Title: Rattus norvegicus Calcium homeostasis modulator protein 2 (Calhm2) [Q5RJQ8]

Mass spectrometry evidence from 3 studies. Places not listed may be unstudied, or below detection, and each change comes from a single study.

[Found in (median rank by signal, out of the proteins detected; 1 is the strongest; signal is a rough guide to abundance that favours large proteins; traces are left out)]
bone marrow mesenchymal stromal cells — #3300 of 7300 (1 study)
cultured neuronal cells — #3600 of 6300 (1 study)

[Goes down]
membrane-enriched fraction of rat L6 myoblast cell line differentiated into myotubes; 3 days of differentiation vs undifferentiated myoblasts: 1.7-fold (n=3)
membrane-enriched fraction of rat L6 myoblast cell line differentiated into myotubes; 7-day myotubes vs undifferentiated myoblasts: 2.2-fold (n=3)